# NADH dehydrogenase [ubiquinone] 1 beta subcomplex subunit 6 (Ndufb6), Mus musculus (entries 1 to 185 of 371)

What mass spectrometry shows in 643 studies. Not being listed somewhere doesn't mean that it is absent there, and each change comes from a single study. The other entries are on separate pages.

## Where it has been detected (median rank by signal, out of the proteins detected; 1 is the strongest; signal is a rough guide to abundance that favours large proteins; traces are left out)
primary neurons | no. 81 of 9200 (1 study)
dentate gyrus | no. 140 of 4700 (1 study)
tibialis anterior muscle | no. 180 of 2000 (3 studies, 140 to 530)
cardiomyocytes | no. 180 of 1800 (3 studies, 160 to 520)
heart | no. 250 of 3400 (38 studies, middle half 160 to 450)
soleus muscle | no. 310 of 4200 (7 studies, 230 to 650)
left ventricle | no. 370 of 4700 (6 studies, 160 to 840)
brown adipose tissue | no. 350 of 3800 (12 studies, middle half 280 to 580)
skeletal muscle | no. 320 of 3300 (15 studies, middle half 290 to 770)
skeletal muscle fibers | no. 230 of 1700 (2 studies, 220 to 250)
heart infarct border zone | no. 320 of 2900 (1 study)
small intestine | no. 490 of 6900 (1 study)
right ventricle | no. 410 of 4800 (4 studies, 160 to 640)
brain endothelial cells | no. 440 of 4900 (4 studies, 250 to 1100)
gastrocnemius muscle | no. 350 of 2700 (7 studies, 130 to 710)
adipose tissue | no. 550 of 6500 (1 study)
stomach | no. 600 of 7700 (3 studies, 340 to 860)
Purkinje cells | no. 360 of 2600 (1 study)
large intestine | no. 610 of 7300 (1 study)
heart left ventricle | no. 420 of 2900 (7 studies, 160 to 1500)
liver-recruited macrophages | no. 540 of 4600 (1 study)
gonadal adipose tissue | no. 640 of 6400 (1 study)
intestinal epithelial cells | no. 710 of 7300 (1 study)
plantaris muscle | no. 140 of 300 (1 study)
C2C12 myotubes | no. 520 of 3800 (3 studies, 500 to 1000)
left atrium | no. 620 of 5300 (2 studies, 570 to 670)
right atrium | no. 650 of 5500 (2 studies, 640 to 650)
corpus callosum | no. 630 of 5100 (2 studies, 610 to 640)
quadriceps muscle | no. 500 of 3100 (3 studies, 440 to 1200)
brainstem | no. 680 of 5000 (2 studies, 580 to 780)
astrocytes | no. 820 of 6800 (2 studies, 440 to 1200)
kidney | no. 720 of 4600 (27 studies, middle half 490 to 1100)
triceps brachii muscle | no. 480 of 2000 (1 study)
gastric epithelial cells | no. 710 of 4400 (1 study)
gonadal white adipocytes | no. 940 of 7600 (1 study)
cerebellum | no. 650 of 3500 (10 studies, middle half 500 to 1100)
frontal cortex | no. 580 of 2800 (2 studies, 440 to 730)
primary hepatocytes | no. 770 of 4900 (2 studies, 590 to 960)
intestinal smooth muscle | no. 340 of 960 (1 study)
striatum | no. 780 of 4700 (7 studies, 480 to 2400)
glomeruli | no. 1100 of 9700 (1 study)
muscle | no. 680 of 3500 (3 studies, 490 to 2000)
pancreas | no. 1000 of 7400 (2 studies, 940 to 1100)
MIN6 cells | no. 1100 of 8300 (1 study)
intestinal crypt (Paneth cell-enriched) | no. 390 of 1000 (1 study)
superior mesenteric artery | no. 610 of 2400 (1 study)
MII oocytes | no. 910 of 5200 (2 studies, 720 to 1100)
brain | no. 920 of 5400 (39 studies, middle half 540 to 1400)
pancreatic islets | no. 970 of 5900 (5 studies, 920 to 1700)
intestinal villus | no. 410 of 1000 (1 study)
hippocampal neurons | no. 1100 of 7300 (2 studies, 190 to 2000)
subcutaneous white adipose tissue | no. 1000 of 6100 (3 studies, 650 to 1200)
aortic root | no. 650 of 2400 (1 study)
hypothalamus | no. 930 of 5000 (8 studies, middle half 540 to 1100)
spinal cord macrophages | no. 1200 of 8400 (1 study)
intestine | no. 1100 of 6000 (4 studies, 490 to 1700)
calvarial osteoblasts | no. 940 of 4800 (1 study)
dorsal root ganglion | no. 1300 of 8800 (2 studies)
cerebral cortex | no. 940 of 4500 (15 studies, middle half 620 to 1300)
late 1-cell embryo | no. 1000 of 5200 (2 studies, 800 to 1200)
mixed forebrain culture | no. 820 of 3300 (1 study)
retina | no. 950 of 4500 (12 studies, middle half 750 to 1300)
late 2-cell embryo | no. 1000 of 5200 (2 studies, 750 to 1300)
hippocampal CA pyramidal cell layer | no. 880 of 3800 (1 study)
colon enterocytes | no. 560 of 1500 (1 study)
hippocampus | no. 940 of 4100 (38 studies, middle half 540 to 1100)
cortical cultures | no. 960 of 4200 (1 study)
distal colon | no. 1100 of 6000 (1 study)
cortical cultures (Mus musculus with Human alphaherpesvirus 1) | no. 950 of 4100 (1 study)
pelvis | no. 1200 of 6100 (1 study)
spinal cord | no. 880 of 3300 (4 studies, 610 to 1200)
oocytes | no. 1100 of 4700 (2 studies, 660 to 1500)
medial prefrontal cortex | no. 760 of 2400 (1 study)
thymus | no. 1400 of 7900 (2 studies, 1100 to 1700)
circle of Willis | no. 990 of 4000 (1 study)
proximal colon | no. 1200 of 5900 (1 study)
pancreatic epithelial cells | no. 1200 of 5400 (1 study)
kidney tubules | no. 1300 of 6100 (2 studies, 980 to 1600)
dentate gyrus granule cell layer | no. 1000 of 3700 (1 study)
liver | no. 1200 of 4900 (82 studies, middle half 820 to 1600)
spleen | no. 1400 of 7500 (9 studies, middle half 1300 to 1600)
colon absorptive progenitor cells | no. 690 of 1600 (1 study)
hematopoietic progenitor cells | no. 1400 of 6600 (1 study)
hepatocytes | no. 1100 of 3900 (5 studies, 330 to 1800)
bone marrow | no. 1400 of 6200 (3 studies, 1200 to 1800)
thalamus | no. 1200 of 5200 (2 studies, 780 to 1700)
intestinal crypts | no. 1100 of 3800 (2 studies, 750 to 1400)
microglia | no. 1300 of 6000 (9 studies, middle half 1200 to 2100)
olfactory bulb | no. 990 of 3200 (2 studies, 250 to 1700)
glomerulus | no. 1100 of 4100 (4 studies, 230 to 1400)
motor cortex | no. 810 of 2100 (1 study)
jejunum | no. 1300 of 5400 (3 studies, 880 to 1300)
neural stem cells | no. 1400 of 6200 (2 studies, 1400 to 1500)
sperm | no. 1200 of 4200 (3 studies, 960 to 1900)
colon epithelial cells | no. 1400 of 5800 (4 studies, 680 to 4400)
ileum | no. 1100 of 3800 (2 studies, 880 to 1400)
thoracic aorta | no. 1600 of 7900 (1 study)
aorta | no. 1200 of 4400 (3 studies, 1000 to 1200)
γδT17 cells | no. 1400 of 6100 (1 study)
femur | no. 1500 of 6200 (1 study)
forearm bone | no. 1500 of 6400 (1 study)
subcutaneous adipose tissue | no. 1500 of 6200 (2 studies, 870 to 2100)
prefrontal cortex | no. 1400 of 5600 (4 studies, 1200 to 1600)
colon secretory progenitor cells | no. 630 of 1100 (1 study)
colon crypt stem cells | no. 750 of 1600 (1 study)
epididymal white adipose tissue | no. 1500 of 6200 (3 studies, 820 to 1800)
leukemia stem cells | no. 1500 of 6100 (2 studies, 1200 to 1700)
Y1 cells | no. 1100 of 3400 (1 study)
embryonic cerebral cortex | no. 1500 of 6200 (2 studies, 1100 to 1900)
muscle-tendon junction | no. 1100 of 3400 (1 study)
cardiac outflow tract | no. 1500 of 6200 (1 study)
visceral adipose tissue | no. 1600 of 6300 (2 studies, 1100 to 2000)
colon epithelium (Mus musculus with Citrobacter rodentium) | no. 1600 of 6300 (1 study)
diaphragm | no. 1600 of 6100 (1 study)
calvaria | no. 1400 of 4600 (1 study)
osteoclasts | no. 1200 of 3400 (1 study)
cortex | no. 1200 of 3400 (4 studies, 490 to 1800)
caudate putamen | no. 780 of 1500 (1 study)
kidney cortex | no. 850 of 1700 (2 studies, 830 to 880)
medial forebrain bundle | no. 800 of 1500 (1 study)
lens fiber cells | no. 1000 of 2300 (1 study)
colon | no. 1300 of 3900 (9 studies, middle half 1100 to 1500)
Neuro-2a cells | no. 1800 of 7200 (2 studies, 1400 to 2200)
blood myeloid cells | no. 1600 of 6000 (1 study)
cortical neurons | no. 1600 of 5800 (6 studies, 450 to 3000)
ventral mesencephalon | no. 820 of 1500 (1 study)
trachea | no. 760 of 1300 (1 study)
splenic red pulp macrophages | no. 1700 of 6400 (1 study)
tendon | no. 1300 of 3600 (1 study)
peritoneal macrophages | no. 1800 of 6800 (1 study)
cortico-hippocampal neurons | no. 1400 of 3800 (1 study)
round spermatids | no. 1800 of 6100 (2 studies, 830 to 2700)
rectus femoris muscle | no. 1200 of 2700 (1 study)
immortalized bone marrow-derived macrophages | no. 1800 of 6300 (1 study)
cortical GFP-negative cells | no. 1400 of 3900 (2 studies, 1000 to 1800)
small intestine epithelium | no. 1500 of 4200 (2 studies, 1300 to 1600)
nucleus accumbens | no. 950 of 1700 (2 studies, 870 to 1000)
submandibular gland | no. 1400 of 3900 (1 study)
neuroblastoma tumor | no. 2100 of 8200 (2 studies, 1200 to 3000)
bEnd.3 cells | no. 1700 of 5300 (2 studies, 1400 to 2000)
lung | no. 1800 of 5700 (15 studies, middle half 1400 to 2200)
colon (Mus musculus with Citrobacter rodentium) | no. 1600 of 4700 (1 study)
sciatic nerve | no. 1900 of 6400 (5 studies, 1500 to 2800)
back skin | no. 1400 of 3600 (1 study)
bone marrow-derived dendritic cells (Mus musculus with Murine coronavirus) | no. 1200 of 2600 (1 study)
ovary | no. 2100 of 6900 (2 studies, 1500 to 2700)
morula | no. 1700 of 4300 (2 studies, 1400 to 1900)
CD8+ T cells | no. 2100 of 6700 (8 studies, middle half 1700 to 2600)
primary myoblasts | no. 1800 of 5000 (2 studies, 1400 to 2200)
intestinal organoids | no. 1700 of 4600 (3 studies, 990 to 1800)
bone marrow-derived macrophages | no. 2000 of 6300 (6 studies, 970 to 5300)
bone marrow inflammatory monocytes | no. 2100 of 6700 (1 study)
induced regulatory T cells | no. 1600 of 3800 (1 study)
CGR8 cells | no. 2000 of 6000 (1 study)
Hoxb8 progenitor cells | no. 1900 of 4800 (1 study)
hippocampal slice culture | no. 1100 of 1800 (1 study)
sublingual gland | no. 1700 of 3900 (1 study)
bone marrow-derived dendritic cells | no. 1500 of 2900 (2 studies, 1300 to 1600)
Th2 cells | no. 2300 of 7200 (2 studies, 2100 to 2500)
forepaw | no. 1600 of 3500 (1 study)
embryonic fibroblasts | no. 2300 of 6400 (17 studies, middle half 1500 to 4000)
cecum | no. 1800 of 4200 (1 study)
oocytes and preimplantation embryos | no. 1500 of 2600 (1 study)
spinal cord neural stem cells | no. 2100 of 5400 (1 study)
J774A.1 cells | no. 2200 of 5900 (1 study)
paw skin | no. 2500 of 6900 (2 studies, 2100 to 2900)
Hoxb8-derived neutrophils | no. 1900 of 3900 (1 study)
pancreatic cancer cells | no. 2600 of 7100 (1 study)
AML12 cells | no. 2400 of 5800 (2 studies, 2000 to 2700)
kidney abscess (Mus musculus with Staphylococcus aureus) | no. 1400 of 2100 (1 study)
blood progenitor cells | no. 2800 of 8300 (1 study)
spleen B cells | no. 2400 of 5900 (2 studies, 2300 to 2500)
cultured microglia | no. 2600 of 7000 (1 study)
small cell lung cancer cells | no. 2400 of 5700 (1 study)
BMA3.1A7 cells | no. 2400 of 5500 (1 study)
testis | no. 2700 of 7200 (5 studies, 1600 to 5700)
lens | no. 1800 of 3100 (2 studies, 1600 to 1900)
hippocampal graft (Homo sapiens with Mus musculus) | no. 2800 of 7600 (1 study)
prostate | no. 1800 of 3100 (2 studies, 1600 to 2000)
activated B cells | no. 2900 of 7800 (2 studies, 2800 to 3000)
kidney glomerulus | no. 3100 of 8800 (1 study)
mast cells | no. 2700 of 6600 (1 study)
anterior presomitic mesoderm | no. 2900 of 7500 (1 study)
pericytes | no. 2400 of 5000 (1 study)
somites | no. 3000 of 7500 (1 study)